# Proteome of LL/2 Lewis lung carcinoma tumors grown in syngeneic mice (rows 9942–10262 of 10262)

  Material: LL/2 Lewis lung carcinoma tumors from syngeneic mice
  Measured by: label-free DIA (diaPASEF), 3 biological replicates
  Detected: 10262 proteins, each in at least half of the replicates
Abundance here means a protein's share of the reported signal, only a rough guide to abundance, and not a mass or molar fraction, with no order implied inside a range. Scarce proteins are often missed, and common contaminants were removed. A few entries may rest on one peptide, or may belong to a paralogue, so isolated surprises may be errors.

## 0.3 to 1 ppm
  Abca6 – ATP-binding cassette sub-family A member 6
  Acsm4 – Acyl-coenzyme A synthetase ACSM4, mitochondrial
  Adam2 – Disintegrin and metalloproteinase domain-containing protein 2
  Adamts12 – A disintegrin and metalloproteinase with thrombospondin motifs 12
  Afp – Alpha-fetoprotein
  Amy1 – Alpha-amylase 1
  Ankrd33b – Ankyrin repeat domain-containing protein 33B
  Asb7 – Ankyrin repeat and SOCS box protein 7
  Aspg – 60 kDa lysophospholipase
  Asxl1 – Polycomb group protein ASXL1
  Atat1 – Alpha-tubulin N-acetyltransferase 1
  Atp1b2 – Sodium/potassium-transporting ATPase subunit beta-2
  Atp2c2 – Calcium-transporting ATPase type 2C member 2
  Atxn7 – Ataxin-7
  Bdp1 – Transcription factor TFIIIB component B'' homolog
  Bmp10 – Bone morphogenetic protein 10
  Bmper – BMP-binding endothelial regulator protein
  Cadm3 – Cell adhesion molecule 3
  Casp8ap2 – CASP8-associated protein 2
  Ccdc136 – Coiled-coil domain-containing protein 136
  Ccl7 – C-C motif chemokine 7
  Cd320 – CD320 antigen
  Cdh2 – Cadherin-2
  Cep120 – Centrosomal protein of 120 kDa
  Cep152 – Centrosomal protein of 152 kDa
  Cer1 – Cerberus
  Cgref1 – Cell growth regulator with EF hand domain protein 1
  Chchd5 – Coiled-coil-helix-coiled-coil-helix domain-containing protein 5
  Chfr – E3 ubiquitin-protein ligase CHFR
  Clcn2 – Chloride channel protein 2
  Cldn12 – Claudin-12
  Cmc4 – Cx9C motif-containing protein 4
  Corin – Atrial natriuretic peptide-converting enzyme
  Cracr2b – EF-hand calcium-binding domain-containing protein 4A
  Crppa – D-ribitol-5-phosphate cytidylyltransferase
  Cryab – Alpha-crystallin B chain
  Crym – Ketimine reductase mu-crystallin
  Cst7 – Cystatin-F
  Ctsf – Cathepsin F
  Cxcr2 – C-X-C chemokine receptor type 2
  Cxcr3 – C-X-C chemokine receptor type 3
  Dedd – Death effector domain-containing protein
  Dlg4 – Disks large homolog 4
  Dll4 – Delta-like protein 4
  Dnajb5 – DnaJ homolog subfamily B member 5
  Dzip1l – Cilium assembly protein DZIP1L
  E2f1 – Transcription factor E2F1
  E2f5 – Transcription factor E2F5
  Eomes – Eomesodermin homolog
  Epcam – Epithelial cell adhesion molecule
  F2rl1 – Proteinase-activated receptor 2
  Fam83g – Protein FAM83G
  Fcmr – Immunoglobulin mu Fc receptor
  Fhod3 – FH1/FH2 domain-containing protein 3
  Flrt3 – Leucine-rich repeat transmembrane protein FLRT3
  Fmo2 – Dimethylaniline monooxygenase [N-oxide-forming] 2
  Foxf1 – Forkhead box protein F1
  Fut4 – Alpha-(1,3)-fucosyltransferase 4
  Fuz – Protein fuzzy homolog
  G6pd2 – Glucose-6-phosphate 1-dehydrogenase 2
  Glt1d1 – Glycosyltransferase 1 domain-containing protein 1
  Glyctk – Glycerate kinase
  Gpatch2 – G patch domain-containing protein 2
  Gpr35 – G-protein coupled receptor 35
  Gpr65 – G-protein coupled receptor 65
  Gstm7 – Glutathione S-transferase Mu 7
  Gtf3c6 – General transcription factor 3C polypeptide 6
  H2bc14/H2bc18 – Histone H2B type 1-M
  Habp4 – Intracellular hyaluronan-binding protein 4
  Higd2a – HIG1 domain family member 2A
  Hipk3 – Homeodomain-interacting protein kinase 3
  Hoxc10 – Homeobox protein Hox-C10
  Hsf4 – Heat shock factor protein 4
  Igsf10 – Immunoglobulin superfamily member 10
  Il1rl2 – Interleukin-1 receptor-like 2
  Inpp5j – Phosphatidylinositol 4,5-bisphosphate 5-phosphatase A
  Irak1bp1 – Interleukin-1 receptor-associated kinase 1-binding protein 1
  Jag1 – Protein jagged-1
  Katnbl1 – KATNB1-like protein 1
  Kcnj10 – ATP-sensitive inward rectifier potassium channel 10
  Kcnu1 – Potassium channel subfamily U member 1
  Kctd6 – BTB/POZ domain-containing protein KCTD6
  Klf10 – Krueppel-like factor 10
  Klf5 – Krueppel-like factor 5
  Kmt2c – Histone-lysine N-methyltransferase 2C
  Kmt5b – Histone-lysine N-methyltransferase KMT5B
  Lats2 – Serine/threonine-protein kinase LATS2
  Lgals12 – Galectin-12
  Lhx4 – LIM/homeobox protein Lhx4
  Lmod1 – Leiomodin-1
  Lrp12 – Low-density lipoprotein receptor-related protein 12
  Lsr – Lipolysis-stimulated lipoprotein receptor
  Lysmd1 – LysM and putative peptidoglycan-binding domain-containing protein 1
  Map6 – Microtubule-associated protein 6
  Mapk13 – Mitogen-activated protein kinase 13
  Marco – Macrophage receptor MARCO
  Mcm9 – DNA helicase MCM9
  Mgat4c – Alpha-1,3-mannosyl-glycoprotein 4-beta-N-acetylglucosaminyltransferase C
  Mmgt2 – Membrane magnesium transporter 2
  Mtss2 – Protein MTSS 2
  Mutyh – Adenine DNA glycosylase
  N4bp2l2 – NEDD4-binding protein 2-like 2
  Napepld – N-acyl-phosphatidylethanolamine-hydrolyzing phospholipase D
  Nfkbid – NF-kappa-B inhibitor delta
  Nlrp4c – NACHT, LRR and PYD domains-containing protein 4C
  Nr1d1 – Nuclear receptor subfamily 1 group D member 1
  Nr4a1 – Nuclear receptor subfamily 4 group A member 1
  Nrif1 – Neurotrophin receptor-interacting factor 1
  Nrif2 – Neurotrophin receptor-interacting factor 2
  Obscn – Obscurin
  Odf2 – Outer dense fiber protein 2
  Oip5 – Protein Mis18-beta
  Osbpl10 – Oxysterol-binding protein-related protein 10
  Otud1 – OTU domain-containing protein 1
  Pard3b – Partitioning defective 3 homolog B
  Pax5 – Paired box protein Pax-5
  Pced1b – PC-esterase domain-containing protein 1B
  Pck1 – Phosphoenolpyruvate carboxykinase, cytosolic [GTP]
  Pde1b – Dual specificity calcium/calmodulin-dependent 3',5'-cyclic nucleotide phosphodiesterase 1B
  Pdik1l – Serine/threonine-protein kinase PDIK1L
  Pi16 – Peptidase inhibitor 16
  Pigr – Polymeric immunoglobulin receptor
  Plb1 – Phospholipase B1, membrane-associated
  Plcl1 – Inactive phospholipase C-like protein 1
  Plxnc1 – Plexin-C1
  Poll – DNA polymerase lambda
  Ppp1r3f – Protein phosphatase 1 regulatory subunit 3F
  Prg3 – Proteoglycan 3
  Prickle3 – Prickle planar cell polarity protein 3
  Pskh1 – Serine/threonine-protein kinase H1
  Pxmp2 – Peroxisomal membrane protein 2
  Pyurf – Protein preY, mitochondrial
  Rab11fip3 – Rab11 family-interacting protein 3
  Rad51ap1 – RAD51-associated protein 1
  Rasgrp1 – RAS guanyl-releasing protein 1
  Rassf7 – Ras association domain-containing protein 7
  Rbm48 – RNA-binding protein 48
  Rcan3 – Calcipressin-3
  Reck – Reversion-inducing cysteine-rich protein with Kazal motifs
  Reps2 – RalBP1-associated Eps domain-containing protein 2
  Rnf19a – E3 ubiquitin-protein ligase RNF19A
  Rundc1 – RUN domain-containing protein 1
  Sat2 – Thialysine N-epsilon-acetyltransferase
  Sbspon – Somatomedin-B and thrombospondin type-1 domain-containing protein
  Sema6d – Semaphorin-6D
  Sgms2 – Phosphatidylcholine:ceramide cholinephosphotransferase 2
  Sh2d5 – SH2 domain-containing protein 5
  Shq1 – Protein SHQ1 homolog
  Shroom1 – Protein Shroom1
  Shroom2 – Protein Shroom2
  Siglec5 – Sialic acid-binding Ig-like lectin 5
  Sla2 – Src-like-adapter 2
  Slc16a6 – Monocarboxylate transporter 7
  Slc22a15 – Solute carrier family 22 member 15
  Slc28a3 – Solute carrier family 28 member 3
  Slc39a8 – Metal cation symporter ZIP8
  Slc50a1 – Sugar transporter SWEET1
  Slc67a1 – Solute carrier family 22 member 18
  Slc9b2 – Sodium/hydrogen exchanger 9B2
  Slc9c1 – Solute carrier family 9 member C1
  Slco1a5 – Solute carrier organic anion transporter family member 1A5
  Smim11 – Small integral membrane protein 11
  Snrnp35 – U11/U12 small nuclear ribonucleoprotein 35 kDa protein
  Socs6 – Suppressor of cytokine signaling 6
  Ssx2ip – Afadin- and alpha-actinin-binding protein
  St3gal3 – CMP-N-acetylneuraminate-beta-1,4-galactoside alpha-2,3-sialyltransferase
  Stc2 – Stanniocalcin-2
  Stk40 – Serine/threonine-protein kinase 40
  Sytl4 – Synaptotagmin-like protein 4
  Taf13 – Transcription initiation factor TFIID subunit 13
  Tatdn3 – Putative deoxyribonuclease TATDN3
  Tcap – Telethonin
  Tepsin – AP-4 complex accessory subunit Tepsin
  Tfec – Transcription factor EC
  Tlnrd1 – Talin rod domain-containing protein 1
  Tmem134 – Transmembrane protein 134
  Tmem40 – Transmembrane protein 40
  Tnfrsf4 – Tumor necrosis factor receptor superfamily member 4
  Tnn – Tenascin-N
  Tnrc6c – Trinucleotide repeat-containing gene 6C protein
  Tram1l1 – Translocating chain-associated membrane protein 1-like 1
  Trim44 – Tripartite motif-containing protein 44
  Tspan7 – Tetraspanin-7
  Ttn – Titin
  Tube1 – Tubulin epsilon chain
  Tusc2 – Tumor suppressor candidate 2
  Tyro3 – Tyrosine-protein kinase receptor TYRO3
  Vangl2 – Vang-like protein 2
  Vopp1 – WW domain binding protein VOPP1
  Wsb2 – WD repeat and SOCS box-containing protein 2
  Wwc1 – Protein KIBRA
  Xylt1 – Xylosyltransferase 1
  Zbtb3 – Zinc finger and BTB domain-containing protein 3
  Zbtb48 – Zinc finger and BTB domain-containing protein 48
  Zbtb5 – Zinc finger and BTB domain-containing protein 5
  Zc3h6 – Zinc finger CCCH domain-containing protein 6
  Zfp14 – Zinc finger protein 14
  Zfp36 – mRNA decay activator protein ZFP36
  Zfp37 – Zinc finger protein 37
  Zfp57 – Zinc finger protein 57
  Zfp60 – Zinc finger protein 60
  Zmat1 – Zinc finger matrin-type protein 1
  Znf32 – Zinc finger protein 32
  Znf354b – Zinc finger protein 354B
  Znf445 – Zinc finger protein 445
  Znf526 – Zinc finger protein 526
  Znf653 – Zinc finger protein 653
  Znf710 – Zinc finger protein 710

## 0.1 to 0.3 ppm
  A2m – Alpha-2-macroglobulin-P
  Abca13 – ATP-binding cassette sub-family A member 13
  Adamts7 – A disintegrin and metalloproteinase with thrombospondin motifs 7
  Apobec2 – C->U-editing enzyme APOBEC-2
  Armcx2 – Armadillo repeat-containing X-linked protein 2
  Atp8b1 – Phospholipid-transporting ATPase IC
  Bank1 – B-cell scaffold protein with ankyrin repeats
  Caprin2 – Caprin-2
  Cc2d2a – Coiled-coil and C2 domain-containing protein 2A
  Ccdc39 – Coiled-coil domain-containing protein 39
  Cdk15 – Cyclin-dependent kinase 15
  Cflar – CASP8 and FADD-like apoptosis regulator
  Cnksr3 – Connector enhancer of kinase suppressor of ras 3
  Cnr2 – Cannabinoid receptor 2
  Cpeb2 – Cytoplasmic polyadenylation element-binding protein 2
  Csrnp2 – Cysteine/serine-rich nuclear protein 2
  Ctnna3 – Catenin alpha-3
  Disp2 – Protein dispatched homolog 2
  Dkk3 – Dickkopf-related protein 3
  Dnajc28 – DnaJ homolog subfamily C member 28
  Dyrk1b – Dual specificity tyrosine-phosphorylation-regulated kinase 1B
  E2f7 – Transcription factor E2F7
  Etv5 – ETS translocation variant 5
  Eva1c – Protein eva-1 homolog C
  Fam117a – Protein FAM117A
  Foxa2 – Hepatocyte nuclear factor 3-beta
  Hus1b – Checkpoint protein HUS1B
  Ift88 – Intraflagellar transport protein 88 homolog
  Kcnk18 – Potassium channel subfamily K member 18
  Kctd2 – BTB/POZ domain-containing protein KCTD2
  Klhl28 – Kelch-like protein 28
  Klrg1 – Killer cell lectin-like receptor subfamily G member 1
  Lcor – Ligand-dependent corepressor
  Lcorl – Ligand-dependent nuclear receptor corepressor-like protein
  Lfng – Beta-1,3-N-acetylglucosaminyltransferase lunatic fringe
  Lmo3 – LIM domain only protein 3
  Maml1 – Mastermind-like protein 1
  Mapk6 – Mitogen-activated protein kinase 6
  Marchf1 – E3 ubiquitin-protein ligase MARCHF1
  Mboat2 – Membrane-bound glycerophospholipid O-acyltransferase 2
  Mfhas1 – Malignant fibrous histiocytoma-amplified sequence 1 homolog
  Mtcp1 – Protein p13 MTCP-1
  Naa60 – N-alpha-acetyltransferase 60
  Nek8 – Serine/threonine-protein kinase Nek8
  Nell2 – Protein kinase C-binding protein NELL2
  Nrip1 – Nuclear receptor-interacting protein 1
  Nsun3 – tRNA (cytosine(34)-C(5))-methyltransferase, mitochondrial
  Ogfrl1 – Opioid growth factor receptor-like protein 1
  Olfm1 – Noelin
  P0C913 – Overexpressed in colon carcinoma 1 protein homolog
  Pappa – Pappalysin-1
  PcgF3 – Polycomb group RING finger protein 3
  Plscr2 – Phospholipid scramblase 2
  Pou4f2 – POU domain, class 4, transcription factor 2
  Ppp1r16a – Protein phosphatase 1 regulatory subunit 16A
  Prex2 – Phosphatidylinositol 3,4,5-trisphosphate-dependent Rac exchanger 2 protein
  Rab36 – Ras-related protein Rab-36
  Rasgrp4 – RAS guanyl-releasing protein 4
  Rbak – RB-associated KRAB zinc finger protein
  Rpgr – X-linked retinitis pigmentosa GTPase regulator
  Sema6a – Semaphorin-6A
  Slc19a3 – Thiamine transporter 2
  Slc27a6 – Long-chain fatty acid transport protein 6
  Slc35g2 – Solute carrier family 35 member G2
  Slc4a11 – Solute carrier family 4 member 11
  Slf1 – SMC5-SMC6 complex localization factor protein 1
  Smco2 – Single-pass membrane and coiled-coil domain-containing protein 2
  Snap91 – Clathrin coat assembly protein AP180
  Spag1 – Sperm-associated antigen 1
  Syt1 – Synaptotagmin-1
  Tcf7 – Transcription factor 7
  Tdrd12 – Putative ATP-dependent RNA helicase TDRD12
  Tef – Thyrotroph embryonic factor
  Tenm1 – Teneurin-1
  Tet2 – Methylcytosine dioxygenase TET2
  Themis – Protein THEMIS
  Tmco4 – Transmembrane and coiled-coil domain-containing protein 4
  Trim66 – Tripartite motif-containing protein 66
  Unc80 – Protein unc-80 homolog
  Vmn1r50 – Vomeronasal type-1 receptor 50
  Zbtb17 – Zinc finger and BTB domain-containing protein 17
  Zdhhc9 – Palmitoyltransferase ZDHHC9
  Zfand2a – AN1-type zinc finger protein 2A
  Zfp1 – Zinc finger protein 1
  Znf436 – Zinc finger protein 436
  Znf76 – Zinc finger protein 76
  Zscan20 – Zinc finger and SCAN domain-containing protein 20

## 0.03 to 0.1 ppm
  Abca12 – Glucosylceramide transporter ABCA12
  Cckar – Cholecystokinin receptor type A
  Csdc2 – Cold shock domain-containing protein C2
  Cysrt1 – Cysteine-rich tail protein 1
  Fam53a – Protein FAM53A
  Fat4 – Protocadherin Fat 4
  Kcnt1 – Potassium channel subfamily T member 1
  Lepr – Leptin receptor
  Lin28b – Protein lin-28 homolog B
  Nat8f2 – N-acetyltransferase family 8 member 2
  Nwd1 – NACHT domain- and WD repeat-containing protein 1
  ODAD3 – Outer dynein arm-docking complex subunit 3
  Pheta2 – Sesquipedalian-2
  Q8BP99 – UPF0500 protein C1orf216 homolog
  Q8R3C1 – Uncharacterized protein C2orf42 homolog
  Sall3 – Sal-like protein 3
  Tekt2 – Tektin-2
  Tmem132a – Transmembrane protein 132A
  Tspan1 – Tetraspanin-1
  Usp26 – Ubiquitin carboxyl-terminal hydrolase 26
  Xk – Endoplasmic reticulum membrane adapter protein XK
  Zfp54 – Zinc finger protein 54
  Znf271 – Zinc finger protein 271
  Znf423 – Zinc finger protein 423

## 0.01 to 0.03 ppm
  Nr3c2 – Mineralocorticoid receptor
  Stk33 – Serine/threonine-protein kinase 33